**Protein content of Trypanosoma cruzi Sylvio X10 epimastigotes [1-198 of 3175]**

Epimastigotes are the dividing, non-infectious stage of Trypanosoma cruzi, the parasite that causes Chagas disease. In the insect vector they live in the midgut. Here they were grown axenically in liver infusion tryptose medium and harvested in logarithmic phase. The strain, Sylvio X10, belongs to the TcI lineage.

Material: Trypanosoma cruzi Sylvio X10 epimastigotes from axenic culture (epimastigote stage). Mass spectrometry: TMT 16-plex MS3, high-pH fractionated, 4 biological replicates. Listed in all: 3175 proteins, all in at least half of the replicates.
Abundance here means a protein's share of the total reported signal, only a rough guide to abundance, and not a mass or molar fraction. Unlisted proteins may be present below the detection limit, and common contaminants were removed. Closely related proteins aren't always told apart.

symbol,protein id,description,share (%)
ECC02_011813,A0A7J6XM42,Tr-type G domain-containing protein,1.1
ppdk2,Q9GN79,"Pyruvate, phosphate dikinase",0.96
EF-1alpha,I6LEB3,Elongation factor 1-alpha,0.85
MOQ_003716,K2NC28,"Chaperonin HSP60, mitochondrial, putative",0.81
C4B63_20g6,A0A2V2VHB2,Putative D-isomer specific 2-hydroxyacid dehydrogenase-protein,0.81
Q26973,Q26973,Tubulin alpha chain,0.64
C4B63_30g131,A0A2V2VDP4,Cystathionine beta-synthase,0.63
C4B63_137g41,A0A2V2VWM0,Putative heat shock protein 70 (Hsp70),0.62
C3747_133g40,Q8STF3,Tubulin beta chain,0.61
P06660,P06660,Heat shock-like 85 kDa protein,0.59
C3747_28g90,A0A2V2X495,"Putative heat shock 70 kDa protein, mitochondrial",0.57
Tc00.1047053509129.10,Q4CLT3,Mitochondrial outer membrane protein porin,0.5
C4B63_2g185,A0A2V2W1N1,Prostaglandin F2alpha synthase,0.49
C4B63_101g1,A0A2V2UUJ7,Tyrosine aminotransferase,0.46
TCDM_04067,V5BRU1,phosphopyruvate hydratase,0.45
C4B63_28g106,A0A2V2VF21,Malic enzyme,0.43
C4B63_13g157,A0A2V2VSD7,Putative elongation factor 2,0.43
TCDM_08367,V5BCB8,Glucose-regulated protein 78,0.43
Tc00.1047053508441.20,Q4DB81,phosphoenolpyruvate carboxykinase (ATP),0.43
MOQ_004370,K2N1D5,Polyadenylate-binding protein,0.4
Tc00.1047053511899.40,Q4CT37,"2-amino-3-ketobutyrate coenzyme A ligase, putative",0.39
C4B63_104g78,A0A2V2UP73,Calreticulin,0.38
TCDM_06069,V5BHA2,Peptidase M20/M25/M40,0.38
C3747_229g36,A0A2V2VTM0,Putative glutamamyl carboxypeptidase,0.35
C4B63_57g131,O61083,Glutamate dehydrogenase,0.33
C4B63_18g232,A0A2V2VK14,Glyceraldehyde-3-phosphate dehydrogenase,0.33
TCDM_03193,V5BJW2,Clathrin heavy chain,0.33
TCDM_06036,V5AXK4,Glycerate kinase,0.32
Tc00.1047053506925.120,Q4E4N4,Eukaryotic translation initiation factor 5A,0.31
TCDM_04713,V5DGS5,asparagine--tRNA ligase,0.3
TCDM_04644,V5BQ43,Phosphotransferase,0.29
C4B63_47g34,A0A2V2V5K2,Malate dehydrogenase,0.28
A0SZK3,A0SZK3,Thiol transferase Tc52,0.27
C4B63_192g3,A0A2V2ULM3,Putative AAA ATPase,0.26
C4B63_17g90,A0A2V2VNH3,T-complex protein 1 subunit epsilon,0.26
TCDM_04102,V5DIG4,AAA+ ATPase domain-containing protein,0.26
TCDM_08090,V5B8F9,ATP synthase subunit beta,0.25
C4B63_11g40,A0A2V2VR98,urocanate hydratase,0.25
C3747_10g6,A0A2V2XEA6,Putative receptor for activated C kinase 1,0.25
C4B63_57g98,A0A2V2V0C8,Succinate--CoA ligase,0.25
TCDM_02683,V5B5Q0,T-complex protein 1 subunit alpha,0.25
C4B63_97g36,A0A2V2UT56,Plasma membrane ATPase,0.24
C4B63_2g517,A0A2V2W3Y9,60S acidic ribosomal protein P0,0.24
C3747_228g14,A0A2V2VS20,Putative heat shock protein 110,0.24
C4B63_2g690,A0A2V2W1K9,T-complex protein 1 subunit eta,0.23
C4B63_207g16,A0A2V2UKR3,Putative 40S ribosomal protein S2,0.23
C4B63_51g844c,A0A2V2V474,DNA/RNA-binding protein Alba-like domain-containing protein,0.23
TCDM_01572,V5DQB4,Heat shock protein,0.23
TCDM_09531,V5B9Q1,Hydroxymethylglutaryl-coenzyme A synthase N-terminal domain-containing protein,0.23
TCDM_04319,V5BH81,Uncharacterized protein,0.23
RibpS4,O62594,40S ribosomal protein S4,0.22
SAHH,Q7YUF0,Adenosylhomocysteinase,0.22
C4B63_91g37,A0A2V2UWE8,"ATP synthase subunit alpha, mitochondrial",0.22
C4B63_18g2,A0A2V2VJD2,Putative L-threonine 3-dehydrogenase,0.21
C4B63_8g508,A0A2V2VW90,protein disulfide-isomerase,0.21
Tc00.1047053506247.220,Q4E133,Histidine ammonia-lyase,0.21
C4B63_37g366,A0A2V2VDU6,Putative thimet oligopeptidase,0.21
Tc00.1047053508461.480,Q4E4R1,"60S ribosomal protein L23, putative",0.21
C4B63_22g312,A0A2V2VLY5,Phosphoglycerate kinase,0.21
C4B63_63g16,A0A2V2V0R0,CCT-theta,0.2
C4B63_128g44,A0A2V2UTV0,Major vault protein,0.2
Tc00.1047053506959.30,Q4DIE1,Probable eukaryotic initiation factor 4A,0.2
C3747_63g37,A0A2V2WWX5,Putative ribosomal protein L3,0.19
C4B63_289g10,A0A2V2UKQ7,Putative retrotransposon hot spot (RHS) protein,0.19
C3747_11g364,A0A2V2XEE3,Putative aspartate aminotransferase,0.19
C4B63_3g1104,A0A2V2VZG7,threonine--tRNA ligase,0.19
C4B63_26g257,A0A2V2UHE6,thioredoxin-dependent peroxiredoxin,0.19
C4B63_4g324,A0A2V2W0E2,Aconitate hydratase,0.19
C4B63_52g312c,A0A2V2V1U1,Putative calpain-like cysteine peptidase,0.19
C4B63_18g838c,A0A2V2UG83,Putative 60S acidic ribosomal protein P2 beta (H6.4),0.19
C3747_41g203,A0A2V2X0W6,Putative co-chaperone GrpE,0.19
TCDM_03103,V5B4M0,Glutamate dehydrogenase,0.18
C4B63_145g28,A0A2V2UNF7,Putative NADP-dependent alcohol hydrogenase,0.18
C4B63_55g34,A0A2V2V486,Paraflagellar rod protein 2,0.18
C4B63_70g95,A0A2V2UWJ7,Putative 14-3-3 protein 2,0.18
Tc00.1047053511291.90,Q4DC38,"40S ribosomal protein S13, putative",0.18
Tc00.1047053509671.80,Q4CU61,"60S ribosomal protein L5, putative",0.18
P34827,P34827,25 kDa elongation factor 1-beta,0.18
TCDM_09015,V5AR01,T-complex protein 1 subunit delta,0.18
C4B63_54g29,A0A2V2V194,Small ribosomal subunit protein eS1,0.18
C4B63_32g236,A0A2V2VCH0,Transketolase,0.18
Tc00.1047053511001.120,Q4DZ31,60S ribosomal protein L18a,0.18
C3747_48g83,A0A2V2WVW0,leucine--tRNA ligase,0.18
C4B63_63g12,A0A2V2V0S9,Protein disulfide-isomerase,0.18
C4B63_70g63,A0A2V2V2L4,serine--tRNA ligase,0.18
TCDM_03483,V5B3K7,Flagellum targeting protein kharon1,0.18
TCDM_05540,V5DES7,Cytoskeleton-associated protein CAP5.5,0.17
C4B63_207g13,A0A2S1JL46,Aldo/keto reductase,0.17
TCDM_07494,V5AUF3,Stress-induced protein sti1,0.17
C4B63_10g119,A0A2V2VRL6,Putative 60S ribosomal protein L4,0.17
C4B63_19g220,A0A2V2VLH1,Putative calpain-like cysteine peptidase,0.17
Tc00.1047053508461.80,Q4E4V7,Prostaglandin F2alpha synthase,0.17
C4B63_8g2656c,A0A2V2VTF0,Putative 10 kDa heat shock protein,0.17
TCDM_06634,V5AWC6,Dynein heavy chain,0.17
TCDM_02689,V5BVJ1,Dihydrolipoyl dehydrogenase,0.17
TCDM_08011,V5D947,acireductone dioxygenase (Fe(2+)-requiring),0.17
TCDM_00158,V5C2V4,"6-phosphogluconate dehydrogenase, decarboxylating",0.17
O61084,O61084,malate dehydrogenase,0.17
C4B63_101g10,A0A2V2USR8,Methyltransferase,0.16
Tc00.1047053511277.160,Q4E5H8,Ribosomal protein,0.16
Tc00.1047053506925.150,Q4E4N2,"Protein phosphatase, putative",0.16
C4B63_5g352,A0A2V2VXJ3,Present in the outer mitochondrial membrane proteome 10,0.16
C4B63_23g275,A0A2V2VFS2,Putative ATP-dependent DEAD/H RNA helicase,0.16
C4B63_11g45,A0A2V2VQH4,Metallocarboxypeptidase 1,0.16
C4B63_293g4,A0A2V2UKX8,Putative I/6 autoantigen,0.16
C3747_117g71,A0A2V2WDF2,RNA helicase,0.16
C3747_259g100,A0A2V2VIK3,Histone H2A,0.16
C3747_10g436,A0A2V2VX16,Putative mitochondrial RNA binding protein,0.16
C3747_193g64,A0A2V2X1A2,40S ribosomal protein S3,0.16
C4B63_138g29,A0A2V2UNX5,Ubiquitin-ribosomal protein eL40 fusion protein,0.16
Q7YWE5,Q7YWE5,Purine nucleoside phosphorylase,0.16
C4B63_4g515,A0A2V2VY74,Uncharacterized protein,0.15
TCDM_08056,V5BHK0,Transaldolase,0.15
mpx,O79469,thioredoxin-dependent peroxiredoxin,0.15
C4B63_38g189,A0A2V2V7Q7,"Putative trans-sialidase, Group II",0.15
C4B63_42g248,A0A2V2VB87,Alkylglycerone-phosphate synthase,0.15
TCDM_01553,V5DQA0,Carboxypeptidase,0.15
C4B63_2g702,A0A2V2W1J8,Putative Gim5A protein,0.15
TCDM_06709,V5BG00,C2 domain-containing protein,0.15
C4B63_21g56,A0A2V2VH53,Putative nucleoside phosphorylase,0.14
TCDM_02373,V5DN37,Elongation factor Tu,0.14
C4B63_10g287,A0A2V2VRV5,Paraflagellar rod protein 2,0.14
C4B63_20g153,A0A2V2VII7,Delta-1-pyrroline-5-carboxylate synthase,0.14
C4B63_15g18,A0A2V2VT04,Putative NADH-dependent fumarate reductase,0.14
TCDM_06272,V5DD27,2-hydroxy-3-oxopropionate reductase,0.14
TCDM_08701,V5ARP0,propanoyl-CoA C-acyltransferase,0.14
C4B63_14g241,A0A2V2VRK4,Trypanothione reductase,0.14
C4B63_32g234,A0A2V2VG33,40S ribosomal protein S8,0.14
Tc00.1047053506925.300,Q4E4L9,Peptidyl-prolyl cis-trans isomerase,0.14
TPNI,Q8T8E0,Tryparedoxin,0.14
C4B63_13g270,A0A2V2VNN9,Fructose-bisphosphate aldolase,0.14
Tc00.1047053511585.190,Q4E162,Probable eukaryotic initiation factor 4A,0.14
ECC02_006638,A0A7J6Y0R0,40S ribosomal protein S7,0.14
C4B63_11g8,A0A2V2VS81,Succinate--CoA ligase,0.14
C4B63_170g15,A0A2V2UMG6,Aminopeptidase,0.14
TCDM_04540,V5BL37,CCT-beta,0.14
TCDM_04704,V5B0F3,Aminotransferase class IV,0.14
C4B63_16g108,A0A2V2VPF7,T-complex protein 1 subunit gamma,0.14
TCDM_06407,V5DCV2,Acyl-CoA dehydrogenase,0.14
C4B63_306g12,A0A2V2UJ99,Glucose-6-phosphate 1-dehydrogenase,0.14
ECC02_004124,A0A7J6Y8A7,Cytochrome b5 heme-binding domain-containing protein,0.13
C4B63_25g294,A0A2V2VG76,Thioredoxin domain-containing protein,0.13
TCDM_00418,V5BS50,Nuclear segregation protein,0.13
TCDM_05026,V5BJS7,alanine transaminase,0.13
TCDM_02118,V5BX42,RNA-binding protein,0.13
Tc00.1047053506739.50,Q4DEP1,"Heat shock protein HslVU, ATPase subunit HslU, putative",0.13
MOQ_008090,K2NGT6,"Epsilon tubulin, putative",0.13
TCDM_08229,V5D8P7,Eukaryotic translation initiation factor 3 subunit a,0.13
TCDM_02525,V5BVR2,Pyrroline-5-carboxylate reductase,0.13
C4B63_79g36,A0A2V2UZC9,CCR4-NOT transcription complex subunit 1,0.13
Q9XY64,Q9XY64,p28 protein,0.13
C3747_31g69,A0A2V2X2U6,DNA polymerase,0.13
C3747_124g69,A0A2V2V804,Putative 60S ribosomal protein L11,0.13
Tc00.1047053510575.200,Q4DLU9,"Chaperone DnaJ protein, putative",0.13
C4B63_76g22,A0A2V2UYF6,Putative cytoskeleton associated protein,0.13
C4B63_46g11,A0A2V2V341,T-complex protein 1 subunit zeta,0.13
C3747_4g59,A0A2V2XQW2,Putative heat shock protein 70 (Hsp70),0.13
C4B63_97g19,A0A2V2UT33,Pyruvate dehydrogenase E1 component subunit alpha,0.12
TCDM_08637,V5BBY0,Alanine--tRNA ligase,0.12
C4B63_63g145,A0A2V2V0S1,Putative retrotransposon hot spot (RHS) protein,0.12
TCDM_00169,V5DUQ5,Cystathione gamma lyase,0.12
TCDM_08578,V5BGP0,Acetyl-CoA carboxylase,0.12
TCDM_04302,V5BH74,Carnitine/choline acetyltransferase,0.12
C4B63_63g46,A0A2V2UY04,"phosphoglycerate mutase (2,3-diphosphoglycerate-independent)",0.12
C4B63_1g1402,A0A2V2W4M4,Putative retrotransposon hot spot (RHS) protein,0.12
Tc00.1047053503999.50,Q4D439,"Ubiquitin-conjugating enzyme-like, putative",0.12
C4B63_2g235,A0A2V2W1T5,Co-chaperone protein P23,0.12
C3747_9g251,A0A2V2XFM0,Putative calpain cysteine peptidase,0.12
C4B63_8g485,A0A2V2VWA8,Glutathione peroxidase,0.12
C4B63_7g316,A0A2V2VXF0,RuvB-like helicase,0.12
TCDM_01672,V5BYR2,Polyadenylate-binding protein,0.12
C4B63_47g111,A0A2V2V9D2,Multifunctional fusion protein,0.12
C4B63_4g258,A0A2V2W2B6,proline--tRNA ligase,0.12
C3747_9g407,A0A2V2XL74,Putative eukaryotic peptide chain release factor subunit 1,0.12
A0A2R4KLT3,A0A2R4KLT3,Prolyl endopeptidase,0.12
C3747_104g112,A0A2V2ULX3,Putative 60S ribosomal protein L9,0.11
C3747_35g154,A0A2V2X3M0,Nuclear migration protein nudC,0.11
TCDM_05606,V5DEM3,methionine--tRNA ligase,0.11
C3747_14g65,A0A2V2XBN1,Eukaryotic translation initiation factor 2 subunit alpha,0.11
A0A1B1R0Z5,A0A1B1R0Z5,Carboxypeptidase,0.11
C3747_18g355,A0A2V2VZT4,Putative ABC transporter,0.11
C4B63_13g34,A0A2V2VRC9,Peptidyl-prolyl cis-trans isomerase,0.11
act,H9AZG3,Actin,0.11
C4B63_7g313,A0A2V2VUT2,Putative amidinotransferase,0.11
C4B63_51g842c,A0A2V2V7N5,DNA/RNA-binding protein Alba-like domain-containing protein,0.11
ATOM69,A0A3R7L8J6,ATOM69 protein,0.11
C3747_435g4,A0A2V2UWQ7,"Putative ATP-dependent Clp protease subunit, heat shock protein 104 (HSP104)",0.11
C4B63_54g69,A0A2V2V3D7,Aspartate aminotransferase,0.11
TCDM_08240,V5ASN2,Ribonucleoside-diphosphate reductase small chain,0.11
TCDM_05994,V5DDW8,Eukaryotic translation initiation factor 3 subunit 8,0.11
P26643,P26643,Large ribosomal subunit protein P1,0.11
C4B63_4g429,A0A2V2W136,Putative RNA-binding protein,0.11
TCDM_08690,V5BBP4,Adenylosuccinate synthetase,0.11
TCDM_04685,V5DH11,La RNA binding protein,0.1
C4B63_22g173,A0A2V2VIM7,Coatomer subunit beta,0.1
C3747_104g131,A0A2V2VKA1,S-adenosylmethionine synthase,0.1
KMP-11,Q9U6Z1,Kinetoplastid membrane protein 11,0.1
C4B63_24g197,A0A2V2VFP9,Flagellar Member 3,0.1

Besides translation factors, tubulins and chaperones, the most abundant proteins include metabolic enzymes typical of the insect-stage form. Examples are pyruvate phosphate dikinase, cystathionine beta-synthase, tyrosine aminotransferase, malic enzyme and phosphoenolpyruvate carboxykinase.